Leaf proteome of untreated holm oak seedlings from a Seville population [1-239 of 1914]

Well-watered, uninoculated seedlings of Quercus ilex subsp. ballota were grown from acorns collected in Seville province, and their leaves were sampled as controls. They belong to a study of drought and the root pathogen Phytophthora cinnamomi, an oomycete that causes root rot and is a major factor in holm oak decline.

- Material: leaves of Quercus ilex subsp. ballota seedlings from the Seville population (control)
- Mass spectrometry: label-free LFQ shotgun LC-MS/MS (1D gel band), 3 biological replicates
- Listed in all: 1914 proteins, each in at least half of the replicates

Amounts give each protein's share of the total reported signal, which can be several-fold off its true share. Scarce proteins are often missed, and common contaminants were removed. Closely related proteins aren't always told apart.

qilexprot_16223rbcLRibulose (qilexprot_16223): 17%; qilexprot_54853psbO33kDa (qilexprot_54853): 5.8%; qilexprot_16230atpBATP (qilexprot_16230): 5.1%; qilexprot_9278rbcSRibulose (qilexprot_9278): 3.7%; qilexprot_22084atpAATP (qilexprot_22084): 3.4%; qilexprot_60502rbcRibulose (qilexprot_60502): 3%; qilexprot_29072pgkPhosphoglycerate (qilexprot_29072): 2%; qilexprot_19522oeeBPhotosystem (qilexprot_19522): 1.8%; qilexprot_29024glnGlutamine (qilexprot_29024): 1.4%; qilexprot_45790rcaRubisco (qilexprot_45790): 1.3%; qilexprot_33718bci3Stem (qilexprot_33718): 1.2%; qilexprot_74028ca1Carbonate (qilexprot_74028): 1.2%; qilexprot_77826RCARibulose (qilexprot_77826): 1%.
qilexprot_42864prkPhosphoribulokinase2.7 (qilexprot_42864): 1%; qilexprot_64454HrBP1Harpin (qilexprot_64454): 0.94%; qilexprot_59369oeeBPhotosystem (qilexprot_59369): 0.87%; qilexprot_96At1g23740Quinone (qilexprot_96): 0.86%; qilexprot_30593oee1Oxygen-evolving (qilexprot_30593): 0.86%; qilexprot_20172psadPhotosystem (qilexprot_20172): 0.85%; qilexprot_57295plGSGlutamine (qilexprot_57295): 0.72%; qilexprot_6108PRXIIBPeroxiredoxin-2B1.11 (qilexprot_6108): 0.67%; qilexprot_32011CSP41AChloroplast (qilexprot_32011): 0.63%; qilexprot_58105FBA2Probable (qilexprot_58105): 0.59%; qilexprot_33732fbpSedoheptulose-1 (qilexprot_33732): 0.58%; qilexprot_77237petACytochrome (qilexprot_77237): 0.57%; qilexprot_16072cbbTTransketolase2.2.1.1 (qilexprot_16072): 0.57%.
qilexprot_68295cp10Chloroplast (qilexprot_68295): 0.56%; qilexprot_77605JAL19Jacalin-related (qilexprot_77605): 0.52%; qilexprot_48736cpr2PPIase5.2.1.8GO:00096 (qilexprot_48736): 0.52%; qilexprot_38437BAS12-Cys (qilexprot_38437): 0.51%; qilexprot_65604petCCytochrome (qilexprot_65604): 0.5%; qilexprot_4194LPDDihydrolipoyl (qilexprot_4194): 0.5%; qilexprot_71100GAPAGlyceraldehyde-3-phos (qilexprot_71100): 0.47%; qilexprot_25617catCatalase1.11.1.6GO:000 (qilexprot_25617): 0.43%; qilexprot_107ATPCATP (qilexprot_107): 0.38%; qilexprot_73724GDCSTAminomethyltransfera (qilexprot_73724): 0.37%; qilexprot_41918gcvPGlycine (qilexprot_41918): 0.35%; qilexprot_8806SOD1Superoxide (qilexprot_8806): 0.35%; qilexprot_74272tufAElongation (qilexprot_74272): 0.34%.
qilexprot_32141EO2-methylene-furan-3-one (qilexprot_32141): 0.34%; qilexprot_35813cypPeptidyl-prolyl (qilexprot_35813): 0.32%; qilexprot_51779GLYCSerine (qilexprot_51779): 0.32%; qilexprot_25524htrAHtrA-like (qilexprot_25524): 0.32%; qilexprot_49388dnaKChaperone (qilexprot_49388): 0.31%; qilexprot_22086STR4Rhodanese-like (qilexprot_22086): 0.31%; qilexprot_9854apxThylakoid (qilexprot_9854): 0.31%; qilexprot_38522ATPAATP (qilexprot_38522): 0.31%; qilexprot_77273clpAATPase (qilexprot_77273): 0.3%; qilexprot_34912GAPNNADP-dependent (qilexprot_34912): 0.3%; qilexprot_1941bci3Stem (qilexprot_1941): 0.3%; qilexprot_45101CCAGO:0051781positive (qilexprot_45101): 0.3%; qilexprot_38312pom30Porin/voltage-depend (qilexprot_38312): 0.3%.
qilexprot_47404PETEPlastocyanin (qilexprot_47404): 0.3%; qilexprot_26155CHRCProbable (qilexprot_26155): 0.29%; qilexprot_41928gmdhMalate (qilexprot_41928): 0.29%; qilexprot_36717cMDHMalate (qilexprot_36717): 0.29%; qilexprot_62560cbbTTransketolase2.2.1.1G (qilexprot_62560): 0.28%; qilexprot_75569gapBGlyceraldehyde-3-phos (qilexprot_75569): 0.28%; qilexprot_17563UGPAUTP--glucose-1-phosph (qilexprot_17563): 0.27%; qilexprot_25699fnrFerredoxin--NADP (qilexprot_25699): 0.27%; qilexprot_33379PTAC16Plastid (qilexprot_33379): 0.27%; qilexprot_46752VDAC2Mitochondrial (qilexprot_46752): 0.26%; qilexprot_4241ftsHATP-dependent (qilexprot_4241): 0.26%; qilexprot_42034IFR(+)-pinoresinol (qilexprot_42034): 0.24%; qilexprot_4811gmdhMalate (qilexprot_4811): 0.23%.
qilexprot_33168CSP41BChloroplast (qilexprot_33168): 0.22%; qilexprot_10197sqdBUridine (qilexprot_10197): 0.22%; qilexprot_36679TPIPutative (qilexprot_36679): 0.22%; qilexprot_25456GLDCGlycine (qilexprot_25456): 0.21%; qilexprot_67610GAPC2Glyceraldehyde-3-pho (qilexprot_67610): 0.21%; qilexprot_39611rcaRibulose (qilexprot_39611): 0.2%; qilexprot_14452glo1Glyoxalase (qilexprot_14452): 0.2%; qilexprot_74150lap2Leucine (qilexprot_74150): 0.2%; qilexprot_22177atAlanine (qilexprot_22177): 0.18%; qilexprot_64765atAlanine (qilexprot_64765): 0.18%; qilexprot_69746ABP19AAuxin-binding (qilexprot_69746): 0.18%; qilexprot_68090hsp70Putative (qilexprot_68090): 0.17%; qilexprot_67342FTSHATP-dependent (qilexprot_67342): 0.17%.
qilexprot_42162psaCPhotosystem (qilexprot_42162): 0.16%; qilexprot_71857GAPC3Glyceraldehyde-3-pho (qilexprot_71857): 0.16%; qilexprot_6686CAB8Chlorophyll (qilexprot_6686): 0.16%; qilexprot_10667GDCSHGlycine (qilexprot_10667): 0.16%; qilexprot_19339goGlycolate (qilexprot_19339): 0.16%; qilexprot_30095PNSL5Photosynthetic (qilexprot_30095): 0.16%; qilexprot_21460ATX1Copper (qilexprot_21460): 0.14%; qilexprot_78944PGSC0003DMG400015887Light (qilexprot_78944): 0.14%; qilexprot_13099pom30Porin/voltage-depend (qilexprot_13099): 0.14%; qilexprot_74560groELMolecular (qilexprot_74560): 0.14%; qilexprot_32535PTAC16Plastid (qilexprot_32535): 0.14%; qilexprot_6745HCF136Photosystem (qilexprot_6745): 0.14%; qilexprot_73223CHRCProbable (qilexprot_73223): 0.14%.
qilexprot_13079PGLP1APhosphoglycolate (qilexprot_13079): 0.14%; qilexprot_877SARED1Os05g0110300 (qilexprot_877): 0.14%; qilexprot_61535mppBMitochondrial-process (qilexprot_61535): 0.13%; qilexprot_55473fbpPeptidyl-prolyl (qilexprot_55473): 0.13%; qilexprot_40635cTPITriosephosphate (qilexprot_40635): 0.13%; qilexprot_54237MOD1Enoyl-[acyl-carrier-p (qilexprot_54237): 0.13%; qilexprot_46220CHIChalcone--flavonone (qilexprot_46220): 0.13%; qilexprot_55403ATPsATP (qilexprot_55403): 0.13%; qilexprot_21353PrxIIFMitochondrial (qilexprot_21353): 0.12%; qilexprot_1950pgmPhosphoglucomutase5.4.2 (qilexprot_1950): 0.12%; qilexprot_26352awdNucleoside (qilexprot_26352): 0.12%; qilexprot_40744gmdhMalate (qilexprot_40744): 0.12%; qilexprot_51887At1g32220Uncharacterized (qilexprot_51887): 0.12%.
qilexprot_17912APX1L-ascorbate (qilexprot_17912): 0.11%; qilexprot_2938casExtracellular (qilexprot_2938): 0.11%; qilexprot_11029CAS1L-3-cyanoalanine (qilexprot_11029): 0.11%; qilexprot_19717ppiBPeptidyl-prolyl (qilexprot_19717): 0.11%; qilexprot_49611groEL60 (qilexprot_49611): 0.11%; qilexprot_46542oas1Cysteine (qilexprot_46542): 0.11%; qilexprot_32997mdhMalate (qilexprot_32997): 0.11%; qilexprot_26392PRXIIBPeroxiredoxin-2B1.1 (qilexprot_26392): 0.11%; qilexprot_58016gloAGlyoxalase (qilexprot_58016): 0.11%; qilexprot_68017cbbTTransketolase1.2.4.4 (qilexprot_68017): 0.11%; qilexprot_67864f3h1Flavanone (qilexprot_67864): 0.11%; qilexprot_7000gapdhGlyceraldehyde (qilexprot_7000): 0.11%; qilexprot_60094BnaA04g05670DBnaA04g05670 (qilexprot_60094): 0.1%.
qilexprot_77448PFTFPlastid (qilexprot_77448): 0.1%; qilexprot_685TIC32Short-chain (qilexprot_685): 0.1%; qilexprot_75554TPIP1Triosephosphate (qilexprot_75554): 0.1%; qilexprot_61251shm2Serine (qilexprot_61251): 0.1%; qilexprot_37112ACR11DS12 (qilexprot_37112): 0.1%; qilexprot_62190aldFructose-bisphosphate (qilexprot_62190): 0.099%; qilexprot_73796At1g54780UPF0603 (qilexprot_73796): 0.098%; qilexprot_67846alfFructose-bisphosphate (qilexprot_67846): 0.098%; qilexprot_46504ASP1Aspartate (qilexprot_46504): 0.098%; qilexprot_38452psbBPhotosystem (qilexprot_38452): 0.097%; qilexprot_7626dnaKHeat (qilexprot_7626): 0.096%; qilexprot_70798BnaC06g35550DBnaC06g35550 (qilexprot_70798): 0.096%; qilexprot_30553IRLIsoflavone (qilexprot_30553): 0.096%.
qilexprot_39453SHMT3Serine (qilexprot_39453): 0.093%; qilexprot_37111ACR11DS12 (qilexprot_37111): 0.093%; qilexprot_75979dnaKDnaK1.3.1.74GO:004503 (qilexprot_75979): 0.093%; qilexprot_45393CYP37Peptidyl-prolyl (qilexprot_45393): 0.093%; qilexprot_62658SARED1Os05g0110300 (qilexprot_62658): 0.092%; qilexprot_57439PPD1PsbP-domain (qilexprot_57439): 0.089%; qilexprot_46485dnaKChaperone (qilexprot_46485): 0.089%; qilexprot_39363glo1Glyoxalase (qilexprot_39363): 0.085%; qilexprot_67719ftsZChloroplast (qilexprot_67719): 0.085%; qilexprot_77783hsp1717.5 (qilexprot_77783): 0.085%; qilexprot_25766DHSOSorbitol (qilexprot_25766): 0.083%; qilexprot_30252amtAminomethyltransferase (qilexprot_30252): 0.083%; qilexprot_32559PGH1Enolase3.4.21.68 (qilexprot_32559): 0.083%.
qilexprot_19742trxThioredoxin5.3.4.1 (qilexprot_19742): 0.083%; qilexprot_77633apxAscorbate (qilexprot_77633): 0.082%; qilexprot_64461scsBSuccinyl-CoA (qilexprot_64461): 0.08%; qilexprot_69207TPIP1Triosephosphate (qilexprot_69207): 0.078%; qilexprot_79028psbAPhotosystem (qilexprot_79028): 0.078%; qilexprot_55785eh3Epoxide (qilexprot_55785): 0.076%; qilexprot_53069groELMolecular (qilexprot_53069): 0.075%; qilexprot_20159cs1Cysteine (qilexprot_20159): 0.075%; qilexprot_61129TUFAElongation (qilexprot_61129): 0.075%; qilexprot_58269vatBV-type (qilexprot_58269): 0.073%; qilexprot_65378corPutative (qilexprot_65378): 0.073%; qilexprot_52438petEFerredoxin (qilexprot_52438): 0.073%; qilexprot_48709gmdhMalate (qilexprot_48709): 0.072%.
qilexprot_46000CHI3Probable (qilexprot_46000): 0.072%; qilexprot_53372LOXALipoxygenase1.13.11.1 (qilexprot_53372): 0.071%; qilexprot_28887psbCPhotosystem (qilexprot_28887): 0.07%; qilexprot_25100awdNucleoside (qilexprot_25100): 0.069%; qilexprot_70617FBPFructose-1 (qilexprot_70617): 0.069%; qilexprot_20157SDR1(+)-neomenthol (qilexprot_20157): 0.068%; qilexprot_6646cabChlorophyll (qilexprot_6646): 0.068%; qilexprot_69602chiClass (qilexprot_69602): 0.068%; qilexprot_839ZKTGANGO:0015979 (qilexprot_839): 0.067%; qilexprot_58767VDAC4Mitochondrial (qilexprot_58767): 0.067%; qilexprot_45484qorFlavoprotein (qilexprot_45484): 0.067%; qilexprot_50083pgkPhosphoglycerate (qilexprot_50083): 0.067%; qilexprot_17740AFP1Peroxiredoxin (qilexprot_17740): 0.067%.
qilexprot_2164KAT13-ketoacyl-CoA (qilexprot_2164): 0.066%; qilexprot_14924clcDCarboxymethylenebuten (qilexprot_14924): 0.066%; qilexprot_16893UP3Stress-response (qilexprot_16893): 0.065%; qilexprot_67398ENO1Enolase3.4.21.68 (qilexprot_67398): 0.064%; qilexprot_17167hsp6060 (qilexprot_17167): 0.064%; qilexprot_54628CPLD24Predicted (qilexprot_54628): 0.064%; qilexprot_51732maeMalic (qilexprot_51732): 0.063%; qilexprot_31771tefEF-Tu2.7.7.4 (qilexprot_31771): 0.061%; qilexprot_41647cbbERibulose-phosphate (qilexprot_41647): 0.06%; qilexprot_58471ENH1Putative (qilexprot_58471): 0.06%; qilexprot_50064Lactoylglutathione (qilexprot_50064): 0.06%; qilexprot_68160RPS130S (qilexprot_68160): 0.059%; qilexprot_55850ACT7Actin-73.1.2.15GO:001 (qilexprot_55850): 0.059%.
qilexprot_4320TILTemperature-induced (qilexprot_4320): 0.058%; qilexprot_25532fen1Ferritin1.16.3.1GO:00 (qilexprot_25532): 0.058%; qilexprot_25508glpGermin-like (qilexprot_25508): 0.058%; qilexprot_11103fahFumarylacetoacetase3.7 (qilexprot_11103): 0.057%; qilexprot_72520FTRA1Ferredoxin-thioredox (qilexprot_72520): 0.057%; qilexprot_72324hflCPutative (qilexprot_72324): 0.057%; qilexprot_41913apha_01567NADH:ubiquinone (qilexprot_41913): 0.056%; qilexprot_60053popPolyphenol (qilexprot_60053): 0.055%; qilexprot_20444iolSAldo/keto (qilexprot_20444): 0.055%; qilexprot_61196atp2ATP (qilexprot_61196): 0.055%; qilexprot_19161CHRCProbable (qilexprot_19161): 0.054%; qilexprot_44693At4g13010Putative (qilexprot_44693): 0.054%; qilexprot_6596SHM4Serine (qilexprot_6596): 0.053%.
qilexprot_48185PPA6Soluble (qilexprot_48185): 0.053%; qilexprot_43776lar(+)-pinoresinol (qilexprot_43776): 0.053%; qilexprot_13782pepNAminopeptidase (qilexprot_13782): 0.052%; qilexprot_65697At2g34460Uncharacterized (qilexprot_65697): 0.052%; qilexprot_42691corNADPH-dependent (qilexprot_42691): 0.052%; qilexprot_61660gutBSorbitol (qilexprot_61660): 0.051%; qilexprot_45339fmdAFormamidase3.5.1.- (qilexprot_45339): 0.05%; qilexprot_13319TL20.3Thylakoid (qilexprot_13319): 0.05%; qilexprot_18792CTIMCTriosephosphate (qilexprot_18792): 0.049%; qilexprot_19716CYP38Peptidyl-prolyl (qilexprot_19716): 0.049%; qilexprot_64871psbs1Photosystem (qilexprot_64871): 0.049%; qilexprot_19946acoBPyruvate (qilexprot_19946): 0.049%; qilexprot_65258pre8Proteasome (qilexprot_65258): 0.049%.
qilexprot_63680gapGlyceraldehyde-3-phosp (qilexprot_63680): 0.049%; qilexprot_36527pKIWI502Fruit (qilexprot_36527): 0.049%; qilexprot_55373At3g63540Thylakoid (qilexprot_55373): 0.048%; qilexprot_1174SS656SS656 (qilexprot_1174): 0.047%; qilexprot_59050HB26Pentapeptide (qilexprot_59050): 0.047%; qilexprot_67426CAD1Cinnamyl (qilexprot_67426): 0.046%; qilexprot_16827pepNAminopeptidase (qilexprot_16827): 0.046%; qilexprot_38306fdhFormate (qilexprot_38306): 0.046%; qilexprot_77420algCPhosphomannomutase/ph (qilexprot_77420): 0.046%; qilexprot_78459nbp128 (qilexprot_78459): 0.045%; qilexprot_26491GRXS16Bifunctional (qilexprot_26491): 0.045%; qilexprot_62857At3g23600AT3g23600/MDB19_ (qilexprot_62857): 0.045%; qilexprot_67436RPL150S (qilexprot_67436): 0.045%.
qilexprot_71527msrPeptide-methionine (qilexprot_71527): 0.044%; qilexprot_3916CBSX3CBS (qilexprot_3916): 0.044%; qilexprot_7243aldhAldehyde (qilexprot_7243): 0.044%; qilexprot_29091CAB13Chlorophyll (qilexprot_29091): 0.044%; qilexprot_61269fbp1Fructose-1 (qilexprot_61269): 0.043%; qilexprot_8034pgamPhosphoglycerate (qilexprot_8034): 0.043%; qilexprot_75694gsaGSA5.4.3.8GO:0006779 (qilexprot_75694): 0.043%; qilexprot_29639agpLADP-glucose (qilexprot_29639): 0.043%; qilexprot_8575fhsC-1-tetrahydrofolate (qilexprot_8575): 0.043%; qilexprot_33710PSAE1Photosystem (qilexprot_33710): 0.043%, found in 2 of 3; qilexprot_67740STR1Thiosulfate/3-mercapt (qilexprot_67740): 0.043%; qilexprot_25839blmGNAD-dependent (qilexprot_25839): 0.042%; qilexprot_72910rps530S (qilexprot_72910): 0.041%.
qilexprot_9608cbbERibulose-phosphate (qilexprot_9608): 0.041%; qilexprot_8434OSM34Osmotin-like (qilexprot_8434): 0.041%; qilexprot_31131agpADP-glucose (qilexprot_31131): 0.041%; qilexprot_57170SODSuperoxide (qilexprot_57170): 0.041%; qilexprot_45495PDIProtein (qilexprot_45495): 0.04%.

Chloroplast proteins dominate the top of the list: Rubisco, the 33 kDa oxygen-evolving protein, ATP synthase subunits and Calvin cycle enzymes. Antioxidant proteins also rank highly, including a 2-Cys peroxiredoxin, peroxiredoxin IIB, catalase and superoxide dismutase.